**DDR2 – Discoidin domain-containing receptor 2, Homo sapiens [Q16832]**

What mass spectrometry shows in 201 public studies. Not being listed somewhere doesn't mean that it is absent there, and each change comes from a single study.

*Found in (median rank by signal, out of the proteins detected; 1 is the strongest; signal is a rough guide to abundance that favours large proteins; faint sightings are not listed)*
• cultured adipocytes; rank 720 of 6000 (1 study)
• CHP-212 cells; rank 480 of 1900 (1 study)
• A2780 cells; rank 1100 of 7300 (3 studies, 640 to 3200)
• urine; rank 560 of 1700 (6 studies, 310 to 800)
• fibroblasts (Homo sapiens with Murine respirovirus); rank 1200 of 7300 (1 study)
• HFFF2 cells; rank 1200 of 6700 (1 study)
• A673 cells; rank 1200 of 6300 (1 study)
• Ewing sarcoma cells; rank 1300 of 7300 (1 study)
• Tig120 fibroblasts; rank 990 of 3500 (1 study)
• IMR-90 cells; rank 1600 of 7500 (1 study)
• head and neck squamous cell carcinoma tumor; rank 1800 of 9200 (1 study)
• HFFF-TERT fibroblasts (Homo sapiens with Vaccinia virus); rank 1500 of 6900 (2 studies, 1500 to 1600)
• BT-549 cells; rank 1400 of 5400 (2 studies, 600 to 2200)
• hepatic stellate cells; rank 1500 of 6400 (1 study)
• temporal artery; rank 1300 of 4200 (1 study)
• osteoblasts; rank 1700 of 7100 (1 study)
• aortic smooth muscle cells; rank 1500 of 5300 (1 study)
• HFFF-TERT fibroblasts; rank 1700 of 6900 (2 studies, 1500 to 1900)
• HFFF-TERT fibroblasts (Homo sapiens with human cytomegalovirus); rank 1600 of 5800 (1 study)
• valve interstitial cells; rank 1900 of 7600 (1 study)
• olfactory neuroepithelial cells; rank 1200 of 2900 (1 study)
• synovial fibroblasts; rank 1700 of 6000 (1 study)
• dermal fibroblasts; rank 1700 of 5700 (9 studies, middle half 1400 to 1800)
• MRC-5 cells (Homo sapiens with Simian adenovirus Y25 with Severe acute respiratory syndrome coronavirus 2); rank 1800 of 5900 (1 study)
• NB1 cells; rank 2200 of 8300 (2 studies, 1100 to 3200)
• skin fibroblasts; rank 1700 of 5100 (4 studies, 690 to 3000)
• MRC-5 cells; rank 1800 of 5900 (1 study)
• 1321N1 cells; rank 2500 of 11000 (1 study)
• fibroblasts (Homo sapiens with Human betaherpesvirus 5); rank 2000 of 6900 (1 study)
• occipital artery; rank 1600 of 4200 (1 study)
• mesenchymal stem cells; rank 1900 of 6300 (3 studies, 1900 to 4000)
• cancer cell lines; rank 2100 of 7300 (1 study)
• U-87 MG cells; rank 2200 of 7400 (3 studies, 1000 to 3200)
• bone marrow mesenchymal stromal cells; rank 1800 of 4800 (2 studies, 1500 to 2000)
• fibroblasts; rank 2100 of 6800 (5 studies, 1200 to 3200)
• foreskin fibroblasts; rank 1900 of 5100 (2 studies, 1100 to 2700)
• HSMM-C3 cells; rank 1700 of 4100 (1 study)
• H4 cells; rank 1900 of 5100 (1 study)
• 293T cells; rank 1500 of 3200 (1 study)
• 92-1 cells; rank 1500 of 2900 (1 study)
• cardiac fibroblasts; rank 1800 of 3900 (1 study)
• mesangial cells; rank 2400 of 6800 (1 study)
• HFF-1 cells; rank 2100 of 5400 (3 studies, 1900 to 3300)
• Hs 578T cells; rank 2300 of 5800 (1 study)
• RH36 cells; rank 1900 of 4300 (1 study)
• HFFF2 cells (Homo sapiens with Human betaherpesvirus 5); rank 2500 of 6800 (1 study)
• BJ-5ta cells; rank 2400 of 6400 (1 study)
• synovial membrane; rank 2600 of 7000 (1 study)
• SK-N-BE(2) cells; rank 2500 of 6600 (2 studies, 2100 to 3000)
• thoracic aorta; rank 2600 of 6800 (1 study)
• iPSC-derived podocytes; rank 1900 of 3400 (1 study)
• articular chondrocytes; rank 2700 of 7200 (1 study)
• subcutaneous adipose tissue; rank 2200 of 4800 (2 studies, 510 to 3900)
• ARPE-19 cells; rank 2900 of 8300 (1 study)
• BE(2)-C cells; rank 2400 of 5400 (2 studies, 2300 to 2500)
• hTERT-BJ-5ta fibroblasts; rank 1600 of 2300 (1 study)
• OV231 cells; rank 2800 of 7200 (1 study)
• adipose-derived stem cells; rank 1800 of 3100 (1 study)
• skeletal muscle myotubes; rank 1900 of 3400 (2 studies)
• fibroblasts (Homo sapiens with human cytomegalovirus); rank 2700 of 6600 (1 study)
• SK-N-BE(2)-C cells; rank 2300 of 4700 (1 study)
• osteosarcoma cells; rank 2800 of 7100 (1 study)
• RD cells; rank 3000 of 7700 (2 studies, 2100 to 3900)
• bone marrow mesenchymal progenitor cells; rank 2000 of 3500 (1 study)
• HT-1080 cells; rank 3200 of 8500 (2 studies, 2600 to 3700)
• bone marrow mesenchymal stem cells; rank 2900 of 7100 (1 study)
• midbrain organoids; rank 2700 of 6300 (1 study)
• coronary artery smooth muscle cells; rank 2100 of 3600 (2 studies, 1700 to 2500)
• pancreatic cancer cells; rank 2700 of 5900 (2 studies, 780 to 4600)
• SF188 cells; rank 1900 of 2800 (1 study)
• choroid plexus organoids; rank 2900 of 6300 (1 study)
• giant cell tumor of bone cells; rank 3100 of 7000 (1 study)
• kidney endothelial cells; rank 3400 of 8500 (1 study)
• SK-N-BE(2) cells (Homo sapiens with Human alphaherpesvirus 3); rank 2700 of 5600 (1 study)
• LX-2 cells; rank 3100 of 7300 (2 studies, 1600 to 4700)
• HLE-B3 cells; rank 2500 of 4600 (1 study)
• HFF-1 cells (Homo sapiens with Human betaherpesvirus 5); rank 2600 of 5100 (1 study)
• neuroblastoma cells; rank 2300 of 3800 (1 study)
• 1BR3-hTERT cells; rank 3200 of 7400 (1 study)
• UPMM2 cells; rank 2000 of 3000 (1 study)
• Ewing sarcoma xenograft tumors (Homo sapiens with Mus musculus); rank 2800 of 5600 (1 study)
• meibomian gland carcinoma cells; rank 2300 of 3800 (1 study)
• adrenal gland; rank 3300 of 6900 (2 studies, 2200 to 4400)
• TIG-3 cells; rank 3300 of 6700 (1 study)
• RKO cells; rank 3500 of 7400 (1 study)
• ES-2 cells; rank 2800 of 4800 (1 study)
• hTERT RPE-1 cells; rank 3500 of 7100 (3 studies, 2600 to 4900)
• lung endothelial cells; rank 3900 of 8500 (1 study)
• HFFF-TERT fibroblasts (Homo sapiens with Human betaherpesvirus 5); rank 3500 of 7000 (2 studies, 2200 to 4800)
• cardiac endothelial cells; rank 4000 of 8400 (1 study)
• aortic endothelial cells; rank 4000 of 8600 (1 study)
• U251 cells; rank 3200 of 5400 (3 studies, 2400 to 5000)
• DKFZ-BT40 cells; rank 3300 of 5600 (1 study)
• dental pulp stem cells; rank 2900 of 4400 (1 study)
• iPSC-derived astrocytes; rank 3700 of 6900 (2 studies, 3600 to 3800)
• SH-SY5Y cells; rank 4100 of 8400 (7 studies, 2000 to 5300)
• kidney tubular epithelial cells; rank 4300 of 9200 (1 study)
• brain endothelial cells; rank 4200 of 8500 (1 study)
• liver sinusoidal endothelial cells; rank 3800 of 6800 (1 study)
• BLM cells; rank 4000 of 7700 (1 study)
• MelJuSo cells; rank 3800 of 6700 (1 study)
• RPE1 cells; rank 3400 of 5100 (2 studies, 2800 to 3900)
• A375 cells; rank 3700 of 6100 (7 studies, 3200 to 5400)
• HCT116 cells; rank 4900 of 11000 (1 study)
• glioblastoma cells; rank 4000 of 7200 (3 studies, 3700 to 4800)
• melanoma cells; rank 4100 of 7400 (1 study)
• Huh7 cells; rank 5100 of 11000 (1 study)
• cholangiocytes; rank 4200 of 7500 (1 study)
• HepG2 cells; rank 4400 of 8000 (2 studies, 4300 to 4500)
• colorectal tumor; rank 4900 of 10000 (1 study)
• liver endothelial cells; rank 4500 of 8400 (1 study)
• MCF7 cells; rank 4500 of 8300 (1 study)
• DKFZ-BT66 cells; rank 3700 of 5700 (1 study)
• MEL202 R625G-DEG cells; rank 4400 of 7900 (1 study)
• LS180 cells; rank 5300 of 11000 (1 study)
• OV81.2 cells; rank 4300 of 7200 (1 study)
• iPSC-derived cardiomyocytes; rank 4100 of 6500 (1 study)
• umbilical vein endothelial cells; rank 4200 of 6500 (1 study)
• retinal pigment epithelium; rank 4400 of 7100 (1 study)
• LPS141 cells; rank 4800 of 8200 (1 study)
• MD55A3 cells; rank 4600 of 7700 (1 study)
• A549 cells; rank 4900 of 8200 (1 study)
• HUVEC; rank 5200 of 8900 (2 studies, 4800 to 5600)
• GAMG cells; rank 4700 of 7400 (1 study)
• kidney; rank 4500 of 6400 (1 study)
• SK-MEL-147 cells; rank 5000 of 8000 (1 study)
• SK-MEL-28 cells; rank 5900 of 11000 (1 study)
• breast; rank 5000 of 7300 (1 study)
• HaCaT cells; rank 5400 of 8400 (1 study)
• MDA-MB-468 cells; rank 6800 of 11000 (1 study)
• embryoid bodies; rank 6200 of 9000 (1 study)
• embryonic stem cells; rank 6200 of 8900 (1 study)

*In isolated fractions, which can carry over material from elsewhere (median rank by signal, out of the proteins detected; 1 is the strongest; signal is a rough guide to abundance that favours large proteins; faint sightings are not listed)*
• HFFF-TERT fibroblasts, cell surface; rank 40 of 1900 (2 studies, 38 to 42)
• MIA PaCa-2 cells, cell surface; rank 42 of 1300 (1 study)
• pancreatic stellate cells, cell surface; rank 57 of 1800 (1 study)
• IMR-5 cells, plasma membrane; rank 240 of 4500 (1 study)
• PANC-1 cells, cell surface; rank 190 of 1400 (1 study)
• HF-TERT fibroblasts, cell surface (Homo sapiens with human cytomegalovirus); rank 230 of 1700 (1 study)
• NLF cells, plasma membrane; rank 390 of 4300 (1 study)
• SH-SY5Y cells, plasma membrane; rank 450 of 4600 (1 study)
• NGP cells, plasma membrane; rank 490 of 5500 (1 study)
• ARPE-19 cells, early endosomes; rank 340 of 2600 (1 study)
• NB-EBC1 cells, plasma membrane; rank 510 of 5000 (1 study)
• Kelly cells, plasma membrane; rank 430 of 3400 (1 study)
• fibroblasts, organelles; rank 670 of 6700 (1 study)
• fibroblasts, organelles (Homo sapiens with Murine respirovirus); rank 710 of 6700 (1 study)
• IMR-90 cells, insoluble fraction; rank 750 of 7300 (1 study)
• ARPE-19 cells, extracellular vesicles; rank 380 of 1700 (1 study)
• SK-N-BE(2)-C cells, plasma membrane; rank 660 of 4900 (1 study)
• MRC-5 cells, membranes; rank 500 of 2800 (1 study)
• ARPE-19 cells, late endosomes; rank 490 of 2400 (1 study)
• myoblasts, membranes; rank 590 of 3000 (1 study)
• plasma cells, cell surface; rank 710 of 3500 (1 study)
• NBL-S cells, plasma membrane; rank 900 of 4800 (1 study)
• neuroblastoma xenograft, plasma membrane; rank 880 of 4300 (1 study)
• SH-SY5Y cells, cell surface; rank 680 of 2300 (1 study)
• vascular smooth muscle cells, extracellular vesicles; rank 1100 of 3900 (1 study)
• SK-N-AS cells, plasma membrane; rank 1100 of 4400 (1 study)
• fibroblasts, nucleus; rank 1400 of 6600 (1 study)
• fibroblasts, nucleus (Homo sapiens with Murine respirovirus); rank 1500 of 6600 (1 study)
• engineered vascular tissue, ECM-enriched extract (guanidine); rank 1900 of 7800 (1 study)
• glioblastoma cells, mitochondria-associated membranes; rank 1900 of 7500 (1 study)
• engineered vascular tissue, soluble extract; rank 2000 of 8100 (1 study)

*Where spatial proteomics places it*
• plasma membrane; MRC-5 cells, HFFF2 cells, fibroblasts, U2OS cells, SGBS preadipocytes

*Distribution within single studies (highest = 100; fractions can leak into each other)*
• thyroid cancer cells 100, pleura cancer cell lines 65, central nervous system cancer cell lines 55, soft tissue cancer cell lines 40, down to haematopoietic and lymphoid cancer cell lines 3
• BT-549 cells 100, HCC1569 cells 40, HCC1187 cells 11, HCC1937 cells 10, down to LCC2 cells 7
• MDA-MB-157 cells 100, HCC38 cells 42, SUM149PT cells 21, CAL-51 cells 19, down to MCF7 cells 15
• BT-549 cells 100, MDA-MB-231 cells 24, HCC2157 cells 23, HCC1599 cells 23, down to MDA-MB-468 cells 18
• hepatic stellate cells 100, liver sinusoidal endothelial cells 14
• foreskin fibroblasts 100, embryoid bodies 13, induced pluripotent stem cells 13
• foreskin fibroblasts 100, embryoid bodies 19, embryonic stem cells 14
• foreskin fibroblasts 100, embryoid bodies 24, embryonic stem cells 19
• RPMI-7951 cells 100, A375 cells 41, SH-4 cells 18, SK-MEL-1 cells 10, down to SK-MEL-3 cells 5
• foreskin fibroblasts 100
• fractions of trophectoderm stem cells: extracellular vesicles 100, nanovesicles 6
• white adipose tissue 100, adipocytes 89, stromal vascular fraction 38
• RPE1 cells 100, U2OS cells 20, HEK293T cells 2, HCT116 cells 1
• BLM cells 100, LPS141 cells 73, SK-MEL-147 cells 58, SK-MEL-2 cells 27
• A2780 cells 100, ES-2 cells 28
• BT-549 cells 100, MCF10A cells 2, MDA-MB-231 cells 1

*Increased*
• vemurafenib (24 h) vs untreated [human A375 melanoma cells]: 2.4-fold (n=3)
• 3D culture vs 2D adherent culture, control shGFP cells [human A673 Ewing sarcoma cells]: 1.5-fold (n=3)
• LPS (24 h) vs untreated [differentiated polarized monolayers of human ARPE-19 cells]: 1.9-fold (n=3)
• interferon gamma vs untreated [cultured human brain endothelial cells]: 1.8-fold (n=3)
• BT-549 triple-negative breast cancer cells vs non-tumorigenic MCF-10A cells [human BT-549 breast cancer cells vs human MCF-10A breast epithelial cells]: 67-fold (n=9)
• 1% O2 vs 20% O2 for 7 days [primary human coronary artery endothelial cells cultured for 7 days]: quantified only in 1% O2 (n=5)
• conversion into adipocyte-like cells vs non-converted fibroblasts [normal human dermal fibroblasts cultured in vitro]: 2.7-fold (n=6)
• 10 uM niclosamide vs DMSO [human foreskin fibroblasts (HFF)]: 5.2-fold (n=3, technical repeats)
• cysteine-free medium vs complete medium (24 h) [human HEK293T cells]: 2.4-fold (n=4)
• MG132 (from 2 h after infection) vs no MG132, in vaccinia virus infection at 12 h [human HFFF-TERT fibroblasts]: 1.5-fold (n=3)
• NCGC-6782 (1 µM, 24 h) vs DMSO [human HT-1080 cells]: 1.8-fold (n=4)
• serum starvation (0.01% FBS, 1 day) vs complete medium [proliferative early-passage human IMR90 lung fibroblasts]: 2.7-fold (n=3)
• chronic BRAF-inhibitor resistant vs parental, both DMSO-treated [human K029A melanoma cells]: 2.1-fold (n=3)
• A-83-01 vs no inhibitor, both with TGFb [human LX2 hepatic stellate cells]: 1.5-fold (n=3)
• cisplatin-resistant vs cisplatin-sensitive [human MDA-MB-231 triple-negative breast cancer cells]: 2.1-fold (n=3)
• cisplatin-resistant vs cisplatin-sensitive [human MDA-MB-231 triple-negative breast cancer cells]: 1.9-fold (n=3)
• doxycycline-induced CDS2 knockout vs DMSO vehicle [human OMM2.5 uveal melanoma cells expressing Cas9 with a doxycycline-inducible CDS2 sgRNA]: 2.9-fold (n=3)
• 10 µM TBBPA vs DMSO (8 days) [in vitro differentiated human SGBS adipocytes]: 2.3-fold (n=4)
• BCH-HSP-C01 vs DMSO vehicle, in AP4B1 knockout cells [retinoic acid-differentiated human SH-SY5Y neuroblastoma cells]: 1.6-fold (n=6)
• differentiation for 10 days vs undifferentiated, wild type [human SH-SY5Y neuroblastoma cells]: 2-fold (n=3)
• CDS2 knockout vs control sgRNA [human SK-MEL-2 melanoma cells]: 1.7-fold (n=4)
• EL133 vs DMSO [human U2OS cells]: 2.4-fold (n=4)
• Bardoxolone vs DMSO [human U2OS cells]: 4.2-fold (n=4)

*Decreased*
• riboflavin-deficient vs 1 µM riboflavin medium, 96 h [human A375 melanoma cells]: 1.5-fold (n=5)
• riboflavin-deficient vs 1 µM riboflavin medium, 144 h [human A375 melanoma cells]: 3.4-fold (n=5)
• CR-1-31-B (10 nM, 36 h) vs DMSO [human A375 melanoma cells]: quantified only in A375 DMSO (n=4)
• BRAF-inhibitor-resistant A375R vs parental A375, both DMSO-treated [BRAF-inhibitor-resistant human A375R melanoma cells selected with PLX4032 vs human A375 melanoma cells]: 1.6-fold (n=4)
• triple-negative breast tumor vs matched adjacent non-tumor tissue [surgically resected breast tissue from patients with triple-negative breast cancer]: 3.9-fold (n=9)
• Plasmax vs EMEM culture medium [human CRL-1620 brain cancer cells]: 2-fold (n=3)
• rosiglitazone vs solvent control [adipocytes differentiated in culture from stromal vascular fraction cells of human subcutaneous adipose tissue]: 1.8-fold (n=7)
• doxycycline-induced EWSR1-ERG knockdown vs untreated [human EW-3 Ewing sarcoma cells with doxycycline-inducible EWSR1-ERG shRNA]: 1.9-fold (n=3)
• TSPAN2 overexpression vs CD63 overexpression [extracellular vesicles from human HEK-293T cells]: 1.7-fold (n=3)
• MLN4924 vs DMSO in complete medium [human HEK293T cells]: 1.9-fold (n=4)
• follistatin vs untreated [human embryonic stem cell-derived skeletal muscle myotubes (GENEA016 line) differentiated in culture]: 1.7-fold (n=3)
• HCMV infection (48 h) vs mock, in wild-type cells [human HFF-1 foreskin fibroblasts]: 1.5-fold (n=4)
• HCMV infection (72 h) vs mock, in wild-type cells [human HFF-1 foreskin fibroblasts]: 1.5-fold (n=4)
• vaccinia virus infection (18 h) vs mock [human HFFF-TERT fibroblasts, cell-surface glycoprotein enrichment]: 1.4-fold (n=2)
• Inflachromene (5 days) vs untreated [proliferative early-passage human IMR90 lung fibroblasts]: 1.7-fold (n=3)
• DMAG-17 (3 days) vs untreated [proliferative early-passage human IMR90 lung fibroblasts]: 2.9-fold (n=3)
• iPSC 201B7 vs parental dermal fibroblasts [human induced pluripotent stem cells 201B7 vs human dermal fibroblasts HDF1388 in culture]: 12-fold (n=3)
• IFNγ (250 U/ml, 48 h) vs untreated [human MD55A3 melanoma cells]: quantified only in Untreated (n=2)
• doxycycline-induced EWSR1-FLI1 knockdown vs untreated [human MHH-ES-1 Ewing sarcoma cells with doxycycline-inducible EWSR1-FLI1 shRNA]: 2.1-fold (n=3)
• IGF1 supplementation vs none, day 8 of differentiation [primary human myotubes differentiated in culture from skeletal muscle myoblasts in serum-free medium]: 2.1-fold (n=4)
• IGF1 supplementation vs none, day 9 of differentiation [primary human myotubes differentiated in culture from skeletal muscle myoblasts in serum-free medium]: 4.7-fold (n=4)
• IGF1 supplementation vs none, day 10 of differentiation [primary human myotubes differentiated in culture from skeletal muscle myoblasts in serum-free medium]: 1.9-fold (n=4)
• 12 h after enzymatic dissociation vs undissociated monolayer [human induced pluripotent stem cell-derived retinal pigment epithelium monolayers]: 2.2-fold (n=3)
• differentiated vs undifferentiated, wild type [human SH-SY5Y neuroblastoma cells]: 1.6-fold (n=3)
• FT671 vs DMSO, undifferentiated [human SH-SY5Y neuroblastoma cells]: 1.7-fold (n=3)
• retinoic acid then retinoic acid plus TPA in 3% FBS for 6 days vs undifferentiated [human SH-SY5Y neuroblastoma cells]: 1.9-fold (n=3)
• VZV infection (48 h) vs uninfected [human SK-N-BE2 neuroblastoma cells]: 1.6-fold (n=12)
• temozolomide for 21 days vs untreated [human U251 glioblastoma cells under continuous temozolomide treatment]: 1.6-fold (n=5)
• TBXT-inhibiting DARPin D4 vs control DARPin E3_5, both with non-targeting sgRNA [human UM-Chor1 chordoma cells expressing Cas9]: 1.8-fold (n=3)
• TBXT-inhibiting DARPin D4 vs control DARPin E3_5, both with IGFBP3 knockout [human UM-Chor1 chordoma cells expressing Cas9]: 2.4-fold (n=3)
• CKD stage 3 vs healthy controls [urine of adult people]: 3.3-fold (n=6)
• CKD stage 5 vs healthy controls [urine of adult people]: 5.9-fold (n=6)

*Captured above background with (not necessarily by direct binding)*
• anti-PD-L1 proximity biotinylation pull-down vs IgG1 isotype control [streptavidin pull-downs of surface proximity-biotinylated proteins from human BLM melanoma cells]: 3.7-fold (n=3)
• EZH1 pull-down vs IgG control, cycling cells [anti-EZH1 pull-downs from human fibroblasts vs anti-IgG pull-downs from human fibroblasts]: 2.1-fold (n=3)
• EMC1-myc (Bpa variants) pull-down vs empty vector control [anti-myc pull-downs from human HEK293T cells]: quantified only in EMC1-myc Bpa (n=4)
• TurboID-TMEM120A vs TurboID-NES [streptavidin pull-downs from ER membrane fractions of human HEK293T cells treated with oleic acid]: 11-fold (n=3)
• TYK2-TurboID vs TurboID-GFP-NES, both with IFN-α2 for 20 min [streptavidin pull-downs of biotinylated proteins from human MRC-5/hTERT lung fibroblasts expressing TurboID fusions]: quantified only in TYK2 20 min (n=3)
• endocytosed biotinylated capture vs control capture, hypoxia [streptavidin pull-downs from patient-derived glioblastoma culture U3047MG]: quantified only in Endocytosed hypoxia (n=3)
• biotin-labelled surface pull-down vs no-biotin control [surface-biotinylated proteins from human U-87 MG glioblastoma cells]: quantified only in U87 biotin (n=3)
• surface-biotinylated capture vs control capture, normoxia [streptavidin pull-downs from human U87MG glioma cells]: quantified only in Surface normoxia (n=3)
• endocytosed biotinylated capture vs control capture, normoxia [streptavidin pull-downs from human U87MG glioma cells]: quantified only in Endocytosed normoxia (n=3)

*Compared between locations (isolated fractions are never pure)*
• embryonal carcinoma cells vs foreskin fibroblasts [Homo sapiens]: quantified only in Fibroblasts (n=3)
• primary adipocytes vs stromal vascular fraction [Homo sapiens]: 2.3-fold higher (n=7)
• cultured fibroblasts vs cultured keratinocytes [Homo sapiens]: quantified only in fibroblasts (n=5)
• embryonic stem cells vs foreskin fibroblasts [Homo sapiens]: quantified only in Fibroblasts (n=3)
• fibroblasts vs embryonic stem cells [Homo sapiens]: 3-fold higher (n=3)
• fibroblasts vs iPSCs [Homo sapiens]: 7.8-fold higher (n=3)
• foreskin fibroblasts vs H9 embryonic stem cells [Homo sapiens]: 6.9-fold higher (n=3)
• foreskin fibroblasts vs HS980 embryonic stem cells [Homo sapiens]: 5.2-fold higher (n=3)
• hepatic stellate cells vs hepatocytes [Homo sapiens]: quantified only in Stellate cells (n=3)
• RS4;11 B-ALL cells vs EBV B lymphoblastoid cells [Homo sapiens cell surface]: quantified only in EBV B cells (n=3)
• whole adipose tissue vs stromal vascular fraction [Homo sapiens]: 2.7-fold higher (n=7)

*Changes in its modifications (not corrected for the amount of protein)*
• S461 phosphorylation (Q16832): CT45 siRNA vs control siRNA, carboplatin [human 59M ovarian cancer cells]: 1.9-fold higher (n=4)
• S461 phosphorylation (Q16832): okadaic acid vs untreated [human retinal pigment epithelial cells]: 1.5-fold lower (n=3)
• S461 phosphorylation (Q16832): DYRK1A(WT)-SFB overexpression vs parental [human RPE-1 retinal pigment epithelial cells]: 2.2-fold higher (n=4)
• S461 phosphorylation (Q16832): kinase-dead DYRK1A(K188R)-SFB vs wild-type DYRK1A-SFB overexpression [human RPE-1 retinal pigment epithelial cells]: 1.6-fold lower (n=4)
• S461 phosphorylation (Q16832): 2 µM rosiglitazone vs solvent control [differentiated human SGBS adipocytes at day 12]: 1.6-fold lower (n=4)
• S467 phosphorylation (Q16832): kinase-dead DYRK1A(K188R)-SFB vs wild-type DYRK1A-SFB overexpression [human RPE-1 retinal pigment epithelial cells]: 1.5-fold lower (n=4)
• Y481 phosphorylation (Q16832): DYRK1B-SFB overexpression (doxycycline, 36 h) vs DYRK1B control line [human RPE1 epithelial cells]: 1.4-fold higher (n=2)